Title: bcl2l13 BCL2-like 13 in Danio rerio

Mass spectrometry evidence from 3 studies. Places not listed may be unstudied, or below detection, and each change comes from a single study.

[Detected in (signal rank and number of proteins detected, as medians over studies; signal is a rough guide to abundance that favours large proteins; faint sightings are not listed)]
• larval trunk	#790 of 5700 (1 study)
• ventricle	#2200 of 5000 (1 study)
• atrium	#2500 of 5300 (1 study)

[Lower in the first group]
• day 14 (stationary phase) vs day 8 (exponential phase) [zebrafish PAC2 embryonic cell line cultured cells]: 1.5-fold (n=4)
• day 28 (late stationary phase) vs day 4 (early exponential phase) [zebrafish PAC2 embryonic cell line cultured cells]: 1.9-fold (n=3)
• day 18 (early stationary phase) vs day 7 (mid-exponential phase) [zebrafish PAC2 embryonic cell line cultured cells]: 2-fold (n=3)